## lamB (Maltoporin), Escherichia coli [P02943]

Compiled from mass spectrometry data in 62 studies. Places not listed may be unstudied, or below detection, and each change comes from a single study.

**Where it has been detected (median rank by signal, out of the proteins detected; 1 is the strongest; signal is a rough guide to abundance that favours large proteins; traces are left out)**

* cultured cells (Escherichia coli with Escherichia virus T7)	rank 190 of 2700 (1 study)
* cultured cells	rank 380 of 1900 (44 studies, middle half 190 to 750)
* adhered cells	rank 320 of 1000 (1 study)
* biofilm	rank 600 of 2100 (2 studies, 450 to 750)
* cultured cells (Escherichia coli with Escherichia phage hildybeyeler)	rank 1100 of 2400 (1 study)

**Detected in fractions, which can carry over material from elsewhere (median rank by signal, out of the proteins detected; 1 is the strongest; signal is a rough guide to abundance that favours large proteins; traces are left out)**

* cultured cells, membrane vesicles, gradient fraction 10	rank 29 of 1100 (1 study)
* cultured cells, membrane vesicles, gradient fraction 8	rank 40 of 2000 (1 study)
* cultured cells, outer membrane vesicles	rank 14 of 210 (1 study)
* cultured cells, membrane vesicles	rank 39 of 1500 (1 study)
* cultured cells, membrane vesicles, gradient fraction 11	rank 59 of 1900 (1 study)
* cultured cells, inclusion bodies	rank 58 of 1100 (1 study)
* cultured cells, membrane vesicles, gradient fraction 7	rank 89 of 2000 (1 study)
* cultured cells, outer membrane	rank 43 of 400 (1 study)
* cultured cells, biomineralized gold nanoparticles	rank 35 of 230 (1 study)
* cultured cells, membrane vesicles, gradient fraction 6	rank 140 of 2000 (1 study)
* cultured cells, membranes	rank 160 of 2000 (1 study)
* cultured cells, membrane vesicles, gradient fraction 5	rank 200 of 2000 (1 study)
* cultured cells, cell surface	rank 160 of 700 (1 study)
* cultured cells, extracellular vesicles	rank 170 of 750 (1 study)
* cultured cells, membrane vesicles, gradient fraction 4	rank 310 of 2000 (1 study)
* cultured cells, insoluble fraction	rank 320 of 1900 (1 study)

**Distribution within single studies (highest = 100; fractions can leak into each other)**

* fractions of cultured cells: membrane vesicles, gradient fraction 10 100, membrane vesicles 97, membrane vesicles, gradient fraction 8 94, membrane vesicles, gradient fraction 11 69, down to membrane vesicles, gradient fraction 2 10
* fractions of cultured cells: Tris/SDS-soluble fraction 100, Tris/Triton X-100-soluble fraction 88

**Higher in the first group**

* biofilms of Escherichia coli strain Ec223; TMN vs water control: 2x (n=4)
* Escherichia coli cells; pta mutant vs wild type: 2.5x (n=3)
* Escherichia coli W3110 Δrha cells carrying a rhamnose-inducible expression vector, grown in LB; periplasmic hGH production (DsbA signal peptide) vs empty vector: 2.4x (n=3)
* Escherichia coli W3110 Δrha cells carrying a rhamnose-inducible expression vector, grown in LB; periplasmic hGH production (Hbp signal peptide) vs empty vector: 2.3x (n=3)
* Escherichia coli W3110 Δrha cells carrying a rhamnose-inducible expression vector, grown in LB; periplasmic hGH production (OmpA signal peptide) vs empty vector: 2.1x (n=3)
* Escherichia coli K-12 DH5α cells grown in M9LB medium; early stationary phase vs exponential phase: 1.4x (n=3)
* Escherichia coli K-12 MG1655 cultures; 5x rnpA49 amplification vs rnpA49 parent, both at 30 C: 2.5x (n=2)
* Escherichia coli K-12 MG1655 cultures; 5x rnpA49 amplification vs rnpA49 parent, both at 40 C: 1.9x (n=2)
* Escherichia coli K-12 MG1655 cultures in minimal medium; 0.95 mM glyphosate from start (chronic) vs vehicle control: 1.5x (n=3)
* engineered formatotrophic Escherichia coli K4 strains carrying the mevalonate pathway plasmid; K4M* strain vs K4e parental strain, during mevalonate production: 2.3x (n=4)
* engineered formatotrophic Escherichia coli K4 strains carrying the mevalonate pathway plasmid; evolved K4Me1 vs K4e parental strain, during mevalonate production: 6.7x (n=4)
* engineered formatotrophic Escherichia coli K4 strains carrying the mevalonate pathway plasmid; evolved K4Me2 vs K4e parental strain, during mevalonate production: 3.6x (n=4)
* engineered formatotrophic Escherichia coli K4 strains; K4M* strain vs K4e parental strain: 5.3x (n=3); this study has 2 more such comparisons
* cultured Escherichia coli K-12 MG1655 cells grown in LB broth; lyophilized vs flash-frozen cell pellets before bead-beating: 7.8x (n=5)

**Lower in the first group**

* Escherichia coli BW25113 cultures; ssrA deletion vs wild type, mid-log in LB: 1.5x (n=3)
* Escherichia coli BW25113 cultures carrying the pMW118 vector; CP4-57 prophage deletion vs wild type, both with pMW118 vector: 2.4x (n=3)
* Escherichia coli BW25113 cultures carrying the pMW118 vector; ssrA deletion vs wild type, both with pMW118 vector: 1.9x (n=3)
* Escherichia coli MG1655 cultures; CP4-57 prophage deletion vs wild type, mid-log in LB: 1.5x (n=3)
* Escherichia coli MG1655 cultures; ssrA deletion vs wild type, mid-log in LB: 1.7x (n=3)
* Escherichia coli K-12 cells; editing-deficient IleRS vs wild-type IleRS, both with clpB deletion and valine added: 3.3x (n=4)
* Escherichia coli K-12 cells; editing-deficient IleRS vs wild-type IleRS, both with clpB deletion and norvaline added: 1.8x (n=4)
* Escherichia coli K-12 cells; valine added vs no addition, editing-deficient IleRS with clpB deletion: 4.8x (n=4)
* Escherichia coli K-12 cells; norvaline added vs no addition, editing-deficient IleRS with clpB deletion: 2.7x (n=4); this study has 2 more such comparisons
* Escherichia coli K-12 cells growing in LB; 90 min outgrowth vs stationary phase (0 min): 4.5x (n=2)
* extraintestinal pathogenic Escherichia coli strain UTI89 grown in LB to mid-log phase; miaA deletion vs wild type: 6.1x (n=3)
* Escherichia coli K-12 DH5α cells grown in M9LB medium; exponential phase vs lag phase: 1.8x (n=3)
* Escherichia coli ATCC 25922 grown to early stationary phase in Mueller-Hinton broth; nitroxoline-resistant mutant M1 vs wild type: 66x (n=4)
* Escherichia coli ATCC 25922 grown to early stationary phase in Mueller-Hinton broth; nitroxoline-resistant mutant M7 vs wild type: 8.4x (n=4)
* Escherichia coli ATCC 25922 grown to early stationary phase in Mueller-Hinton broth; nitroxoline-resistant mutant M10 vs wild type: quantified only in wild type (n=4)
* Escherichia coli ATCC 25922 cultures in LB medium; recA deletion vs wild type, both treated with ciprofloxacin: 2x (n=6)
* Escherichia coli clinical isolate FI14 cultures in LB medium; recA deletion vs wild type, both treated with ciprofloxacin: 1.6x (n=6)
* Escherichia coli clinical isolate 2 cultured to early stationary phase; cystobactamid-resistant mutant vs wild type: 2.1x (n=4)
* Escherichia coli BW25113 cells grown in M9 minimal medium; argR deletion vs wild type, both in glucose: 2x (n=3)
* Escherichia coli BW25113 cells grown in M9 minimal medium; glucose plus casamino acids vs glucose only, wild type: quantified only in WT glucose (n=3)
* Escherichia coli K-12 MG1655 cells in late stationary phase LB culture; tsp deletion vs wild type: 1.7x (n=3)

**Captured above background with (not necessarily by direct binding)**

* anti-FLAG pull-downs from Escherichia coli K12 lysate with TEV elution; RpoB-SPA pull-down vs untagged K12 mock pull-down: 12x (n=3, technical repeats)
* phagosome lumen proximity-labeling pull-downs from immortalized mouse bone marrow-derived macrophages; HRP-coated E. coli phagosome labeling vs unlabeled E. coli control: quantified only in HRP E. coli (n=3)

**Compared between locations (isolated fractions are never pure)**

* Escherichia coli K-12 MG1655 cells grown in LB to early stationary phase; Tris/Triton X-100-soluble fraction vs Tris-soluble fraction: quantified only in Triton-soluble (n=3)
* Escherichia coli K-12 MG1655 cells grown in LB to early stationary phase; Tris/SDS-soluble fraction vs Tris-soluble fraction: quantified only in SDS-soluble (n=3)
* Escherichia coli cultured cells; outer membrane vesicles vs parent whole bacteria: quantified only in OMVs (n=3)